== Whole-cell proteome of human HPAF-II pancreatic adenocarcinoma cells [1-234 of 4927] ==

HPAF-II is a well-differentiated human pancreatic ductal adenocarcinoma cell line. It was profiled alongside other pancreatic lines in a study of the transmembrane mucin MUC13, a glycoprotein with tandem-repeat, EGF-like and cytoplasmic signalling domains that is implicated in pancreatic tumour growth and metastasis. Whole-cell lysates were digested and measured by label-free data-independent LC-MS.

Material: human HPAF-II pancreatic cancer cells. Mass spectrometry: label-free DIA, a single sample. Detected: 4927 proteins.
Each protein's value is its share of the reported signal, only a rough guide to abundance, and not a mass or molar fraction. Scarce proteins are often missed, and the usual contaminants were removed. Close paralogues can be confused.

KRT8, Keratin, type II cytoskeletal 8 [P05787]: 5.4%
KRT19, Keratin, type I cytoskeletal 19 [P08727]: 4.3%
KRT18, Keratin, type I cytoskeletal 18 [P05783]: 3.5%
KRT7, Keratin, type II cytoskeletal 7 [P08729]: 2.3%
ACTB, Actin, cytoplasmic 1 [P60709]: 2.1%
PKM, Pyruvate kinase PKM [P14618]: 1.6%
H4C1, Histone H4 [P62805]: 1.3%
VIM, Vimentin [P08670]: 1.2%
HSP90AA1, Heat shock protein HSP 90-alpha [P07900]: 1.2%
EEF1A1, Elongation factor 1-alpha 1 [P68104]: 1.1%
ANXA2, Annexin A2 [P07355]: 1%
KRT20, Keratin, type I cytoskeletal 20 [P35900]: 0.82%
HSPA8, Heat shock cognate 71 kDa protein [P11142]: 0.79%
LMNA, Prelamin-A/C [P02545]: 0.78%
ACTA2, Actin, aortic smooth muscle [P62736]: 0.78%
PLEC, Plectin [Q15149]: 0.77%
PPIA, Peptidyl-prolyl cis-trans isomerase A [P62937]: 0.77%
GAPDH, Glyceraldehyde-3-phosphate dehydrogenase [P04406]: 0.76%
ENO1, Alpha-enolase [P06733]: 0.74%
RPS27A, Ubiquitin-ribosomal protein eS31 fusion protein [P62979]: 0.71%
ANXA1, Annexin A1 [P04083]: 0.68%
AHNAK, Neuroblast differentiation-associated protein AHNAK [Q09666]: 0.63%
H2BC12L, Histone H2B type F-S [P57053]: 0.62%
PGK1, Phosphoglycerate kinase 1 [P00558]: 0.62%
H2AX, Histone H2AX [P16104]: 0.61%
FLNB, Filamin-B [O75369]: 0.59%
HSPD1, 60 kDa heat shock protein, mitochondrial [P10809]: 0.57%
HSPB1, Heat shock protein beta-1 [P04792]: 0.55%
TUBA1C, Tubulin alpha-1C chain [Q9BQE3]: 0.54%
LDHA, L-lactate dehydrogenase A chain [P00338]: 0.54%
HNRNPA2B1, Heterogeneous nuclear ribonucleoproteins A2/B1 [P22626]: 0.53%
TUBB4B, Tubulin beta-4B chain [P68371]: 0.52%
S100A6, Protein S100-A6 [P06703]: 0.49%
YWHAE, 14-3-3 protein epsilon [P62258]: 0.46%
MYH9, Myosin-9 [P35579]: 0.46%
EZR, Ezrin [P15311]: 0.44%
FLNA, Filamin-A [P21333]: 0.44%
ACTN4, Alpha-actinin-4 [O43707]: 0.44%
NPM1, Nucleophosmin [P06748]: 0.43%
DPP4, Dipeptidyl peptidase 4 [P27487]: 0.42%
ALDOA, Fructose-bisphosphate aldolase A [P04075]: 0.42%
HSP90B1, Endoplasmin [P14625]: 0.4%
TPI1, Triosephosphate isomerase [P60174]: 0.39%
HSPA5, Endoplasmic reticulum chaperone BiP [P11021]: 0.39%
SLC25A6, ADP/ATP translocase 3 [P12236]: 0.39%
EEF2, Elongation factor 2 [P13639]: 0.39%
YWHAZ, 14-3-3 protein zeta/delta [P63104]: 0.38%
P4HB, Protein disulfide-isomerase [P07237]: 0.34%
CLTC, Clathrin heavy chain 1 [Q00610]: 0.33%
MDH2, Malate dehydrogenase, mitochondrial [P40926]: 0.32%
HSP90AB1, Heat shock protein HSP 90-beta [P08238]: 0.28%
NCL, Nucleolin [P19338]: 0.28%
PRKDC, DNA-dependent protein kinase catalytic subunit [P78527]: 0.27%
MYOF, Myoferlin [Q9NZM1]: 0.25%
PRDX1, Peroxiredoxin-1 [Q06830]: 0.24%
HNRNPA1, Heterogeneous nuclear ribonucleoprotein A1 [P09651]: 0.24%
ACTN1, Alpha-actinin-1 [P12814]: 0.23%
SPTAN1, Spectrin alpha chain, non-erythrocytic 1 [Q13813]: 0.23%
TXN, Thioredoxin [P10599]: 0.23%
HSPA1B, Heat shock 70 kDa protein 1B [P0DMV9]: 0.23%
HSPA9, Stress-70 protein, mitochondrial [P38646]: 0.22%
H3C1, Histone H3.1 [P68431]: 0.22%
GSTP1, Glutathione S-transferase P [P09211]: 0.22%
ATP5F1A, ATP synthase F(1) complex subunit alpha, mitochondrial [P25705]: 0.21%
HNRNPM, Heterogeneous nuclear ribonucleoprotein M [P52272]: 0.21%
PDIA3, Protein disulfide-isomerase A3 [P30101]: 0.2%
RPS3, Small ribosomal subunit protein uS3 [P23396]: 0.2%
SPTBN1, Spectrin beta chain, non-erythrocytic 1 [Q01082]: 0.2%
HNRNPK, Heterogeneous nuclear ribonucleoprotein K [P61978]: 0.2%
RPS3A, Small ribosomal subunit protein eS1 [P61247]: 0.19%
HNRNPU, Heterogeneous nuclear ribonucleoprotein U [Q00839]: 0.19%
EEF1G, Elongation factor 1-gamma [P26641]: 0.19%
HNRNPC, Heterogeneous nuclear ribonucleoproteins C1/C2 [P07910]: 0.19%
YWHAQ, 14-3-3 protein theta [P27348]: 0.19%
STIP1, Stress-induced-phosphoprotein 1 [P31948]: 0.19%
DYNC1H1, Cytoplasmic dynein 1 heavy chain 1 [Q14204]: 0.18%
CANX, Calnexin [P27824]: 0.18%
PA2G4, Proliferation-associated protein 2G4 [Q9UQ80]: 0.18%
EIF5A, Eukaryotic translation initiation factor 5A-1 [P63241]: 0.18%
TKT, Transketolase [P29401]: 0.17%
GANAB, Neutral alpha-glucosidase AB [Q14697]: 0.17%
ALDH1A3, Retinaldehyde dehydrogenase 3 [P47895]: 0.17%
CALR, Calreticulin [P27797]: 0.17%
S100A11, Protein S100-A11 [P31949]: 0.16%
VDAC1, Non-selective voltage-gated ion channel VDAC1 [P21796]: 0.16%
FASN, Fatty acid synthase [P49327]: 0.16%
HNRNPL, Heterogeneous nuclear ribonucleoprotein L [P14866]: 0.16%
RPS4X, Small ribosomal subunit protein eS4, X isoform [P62701]: 0.16%
ASPH, Aspartyl/asparaginyl beta-hydroxylase [Q12797]: 0.16%
PPIB, Peptidyl-prolyl cis-trans isomerase B [P23284]: 0.16%
YWHAG, 14-3-3 protein gamma [P61981]: 0.15%
ATP2A2, Sarcoplasmic/endoplasmic reticulum calcium ATPase 2 [P16615]: 0.15%
CLIC1, Chloride intracellular channel protein 1 [O00299]: 0.15%
H1-5, Histone H1.5 [P16401]: 0.15%
CALM1, Calmodulin-1 [P0DP23]: 0.15%
ATP5F1B, ATP synthase F(1) complex subunit beta, mitochondrial [P06576]: 0.14%
PFN1, Profilin-1 [P07737]: 0.14%
CAP1, Adenylyl cyclase-associated protein 1 [Q01518]: 0.14%
SYNCRIP, Heterogeneous nuclear ribonucleoprotein Q [O60506]: 0.14%
NME2, Nucleoside diphosphate kinase B [P22392]: 0.14%
SLC25A3, Solute carrier family 25 member 3 [Q00325]: 0.14%
RPL3, Large ribosomal subunit protein uL3 [P39023]: 0.13%
XRCC6, X-ray repair cross-complementing protein 6 [P12956]: 0.13%
LGALS3, Galectin-3 [P17931]: 0.13%
ITGB1, Integrin beta-1 [P05556]: 0.13%
EEF1D, Elongation factor 1-delta [P29692]: 0.12%
VCP, Transitional endoplasmic reticulum ATPase [P55072]: 0.12%
TXNRD1, Thioredoxin reductase 1, cytoplasmic [Q16881]: 0.12%
HSPE1, 10 kDa heat shock protein, mitochondrial [P61604]: 0.12%
PDIA4, Protein disulfide-isomerase A4 [P13667]: 0.12%
RAN, GTP-binding nuclear protein Ran [P62826]: 0.12%
RPN1, Dolichyl-diphosphooligosaccharide--protein glycosyltransferase subunit 1 [P04843]: 0.12%
YWHAB, 14-3-3 protein beta/alpha [P31946]: 0.12%
XRCC5, X-ray repair cross-complementing protein 5 [P13010]: 0.12%
SLC25A5, ADP/ATP translocase 2 [P05141]: 0.12%
HNRNPH1, Heterogeneous nuclear ribonucleoprotein H [P31943]: 0.12%
PABPC1, Polyadenylate-binding protein 1 [P11940]: 0.11%
RACK1, Small ribosomal subunit protein RACK1 [P63244]: 0.11%
DHX9, ATP-dependent RNA helicase A [Q08211]: 0.11%
TALDO1, Transaldolase [P37837]: 0.11%
RAB1A, Ras-related protein Rab-1A [P62820]: 0.11%
RPL4, Large ribosomal subunit protein uL4 [P36578]: 0.11%
H2BC26, Histone H2B type 3-B [Q8N257]: 0.11%
RPL6, Large ribosomal subunit protein eL6 [Q02878]: 0.11%
RPS9, Small ribosomal subunit protein uS4 [P46781]: 0.11%
CFL1, Cofilin-1 [P23528]: 0.11%
LDHB, L-lactate dehydrogenase B chain [P07195]: 0.11%
TUFM, Elongation factor Tu, mitochondrial [P49411]: 0.11%
CCT2, T-complex protein 1 subunit beta [P78371]: 0.1%
HSPA4, Heat shock 70 kDa protein 4 [P34932]: 0.1%
SHMT2, Serine hydroxymethyltransferase, mitochondrial [P34897]: 0.1%
H1-4, Histone H1.4 [P10412]: 0.1%
TUBA4A, Tubulin alpha-4A chain [P68366]: 0.1%
RPS18, Small ribosomal subunit protein uS13 [P62269]: 0.1%
DDX39B, Spliceosome RNA helicase DDX39B [Q13838]: 0.1%
CCT8, T-complex protein 1 subunit theta [P50990]: 0.1%
TAGLN2, Transgelin-2 [P37802]: 0.1%
AHNAK2, Protein AHNAK2 [Q8IVF2]: 0.1%
PYGB, Glycogen phosphorylase, brain form [P11216]: 0.1%
EIF4A2, Eukaryotic initiation factor 4A-II [Q14240]: 0.1%
DSP, Desmoplakin [P15924]: 0.1%
LMNB1, Lamin-B1 [P20700]: 0.1%
RPL7, Large ribosomal subunit protein uL30 [P18124]: 0.099%
CFL2, Cofilin-2 [Q9Y281]: 0.099%
RPS2, Small ribosomal subunit protein uS5 [P15880]: 0.099%
RPS11, Small ribosomal subunit protein uS17 [P62280]: 0.099%
IQGAP1, Ras GTPase-activating-like protein IQGAP1 [P46940]: 0.099%
RPSA, Small ribosomal subunit protein uS2 [P08865]: 0.098%
UBA1, Ubiquitin-like modifier-activating enzyme 1 [P22314]: 0.098%
HNRNPF, Heterogeneous nuclear ribonucleoprotein F [P52597]: 0.098%
SERPINB1, Leukocyte elastase inhibitor [P30740]: 0.096%
ANXA4, Annexin A4 [P09525]: 0.096%
MVP, Major vault protein [Q14764]: 0.095%
HMGB1, High mobility group protein B1 [P09429]: 0.095%
PSME1, Proteasome activator complex subunit 1 [Q06323]: 0.095%
ERO1A, ERO1-like protein alpha [Q96HE7]: 0.095%
RPS8, Small ribosomal subunit protein eS8 [P62241]: 0.095%
TOP1, DNA topoisomerase 1 [P11387]: 0.095%
PFKP, ATP-dependent 6-phosphofructokinase, platelet type [Q01813]: 0.094%
FSCN1, Fascin [Q16658]: 0.094%
PDIA6, Protein disulfide-isomerase A6 [Q15084]: 0.093%
MTHFD1, C-1-tetrahydrofolate synthase, cytoplasmic [P11586]: 0.093%
CCT3, T-complex protein 1 subunit gamma [P49368]: 0.093%
RPS19, Small ribosomal subunit protein eS19 [P39019]: 0.093%
ACSL5, Long-chain-fatty-acid--CoA ligase 5 [Q9ULC5]: 0.092%
RPS12, Small ribosomal subunit protein eS12 [P25398]: 0.091%
GOT2, Aspartate aminotransferase, mitochondrial [P00505]: 0.09%
COTL1, Coactosin-like protein [Q14019]: 0.09%
EIF4A1, Eukaryotic initiation factor 4A-I [P60842]: 0.09%
APMAP, Adipocyte plasma membrane-associated protein [Q9HDC9]: 0.09%
PCBP1, Poly(rC)-binding protein 1 [Q15365]: 0.09%
PTBP1, Polypyrimidine tract-binding protein 1 [P26599]: 0.089%
LRPPRC, Leucine-rich PPR motif-containing protein, mitochondrial [P42704]: 0.088%
VDAC2, Non-selective voltage-gated ion channel VDAC2 [P45880]: 0.087%
SERPINB5, Serpin B5 [P36952]: 0.086%
RPL7A, Large ribosomal subunit protein eL8 [P62424]: 0.086%
RPL5, Large ribosomal subunit protein uL18 [P46777]: 0.085%
DDX17, Probable ATP-dependent RNA helicase DDX17 [Q92841]: 0.085%
CSTB, Cystatin-B [P04080]: 0.085%
RRBP1, Ribosome-binding protein 1 [Q9P2E9]: 0.085%
EPRS1, Bifunctional glutamate/proline--tRNA ligase [P07814]: 0.085%
RPLP2, Large ribosomal subunit protein P2 [P05387]: 0.085%
HNRNPD, Heterogeneous nuclear ribonucleoprotein D0 [Q14103]: 0.084%
SFPQ, Splicing factor, proline- and glutamine-rich [P23246]: 0.084%
RPL12, Large ribosomal subunit protein uL11 [P30050]: 0.084%
CTTN, Src substrate cortactin [Q14247]: 0.084%
PGAM1, Phosphoglycerate mutase 1 [P18669]: 0.083%
TPD52L2, Tumor protein D54 [O43399]: 0.083%
CCT4, T-complex protein 1 subunit delta [P50991]: 0.083%
SRI, Sorcin [P30626]: 0.083%
RPLP0, Large ribosomal subunit protein uL10 [P05388]: 0.082%
PPA1, Inorganic pyrophosphatase [Q15181]: 0.082%
PCNA, Proliferating cell nuclear antigen [P12004]: 0.082%
LTA4H, Leukotriene A-4 hydrolase [P09960]: 0.081%
PPL, Periplakin [O60437]: 0.081%
ANXA3, Annexin A3 [P12429]: 0.079%
HDGF, Hepatoma-derived growth factor [P51858]: 0.079%
MYH14, Myosin-14 [Q7Z406]: 0.079%
NONO, Non-POU domain-containing octamer-binding protein [Q15233]: 0.078%
DARS1, Aspartate--tRNA ligase, cytoplasmic [P14868]: 0.078%
EPB41L1, Band 4.1-like protein 1 [Q9H4G0]: 0.078%
PTGES3, Prostaglandin E synthase 3 [Q15185]: 0.077%
TMSB4X, Thymosin beta-4 [P62328]: 0.077%
MTAP, S-methyl-5'-thioadenosine phosphorylase [Q13126]: 0.077%
HSPH1, Heat shock protein 105 kDa [Q92598]: 0.076%
EIF3A, Eukaryotic translation initiation factor 3 subunit A [Q14152]: 0.076%
TPM1, Tropomyosin alpha-1 chain [P09493]: 0.076%
VCL, Vinculin [P18206]: 0.075%
MATR3, Matrin-3 [P43243]: 0.075%
BCAP31, B-cell receptor-associated protein 31 [P51572]: 0.074%
RPS16, Small ribosomal subunit protein uS9 [P62249]: 0.074%
RPS20, Small ribosomal subunit protein uS10 [P60866]: 0.074%
ANXA5, Annexin A5 [P08758]: 0.073%
HNRNPA3, Heterogeneous nuclear ribonucleoprotein A3 [P51991]: 0.073%
AGR2, Anterior gradient protein 2 homolog [O95994]: 0.073%
NCEH1, Neutral cholesterol ester hydrolase 1 [Q6PIU2]: 0.072%
PLS3, Plastin-3 [P13797]: 0.072%
RAB11B, Ras-related protein Rab-11B [Q15907]: 0.072%
RPL18A, Large ribosomal subunit protein eL20 [Q02543]: 0.072%
CAPG, Macrophage-capping protein [P40121]: 0.071%
FUBP1, Far upstream element-binding protein 1 [Q96AE4]: 0.071%
S100A10, Protein S100-A10 [P60903]: 0.071%
AHCY, Adenosylhomocysteinase [P23526]: 0.071%
PRDX6, Peroxiredoxin-6 [P30041]: 0.07%
MYL6, Myosin light polypeptide 6 [P60660]: 0.07%
COPA, Coatomer subunit alpha [P53621]: 0.07%
TLN1, Talin-1 [Q9Y490]: 0.07%
WDR1, WD repeat-containing protein 1 [O75083]: 0.07%
RBMX, RNA-binding motif protein, X chromosome [P38159]: 0.07%
RPL13, Large ribosomal subunit protein eL13 [P26373]: 0.07%
SERBP1, SERPINE1 mRNA-binding protein 1 [Q8NC51]: 0.07%
ALDH2, Aldehyde dehydrogenase, mitochondrial [P05091]: 0.069%
ANP32A, Acidic leucine-rich nuclear phosphoprotein 32 family member A [P39687]: 0.069%
GDI2, Rab GDP dissociation inhibitor beta [P50395]: 0.069%

Keratins 8, 19, 18 and 7 lead the list, and keratin 20 is also abundant, an intestinal-type differentiation marker seen in some pancreatic carcinomas. Galectin-4, another epithelial and gut-associated protein, is detected at a lower level.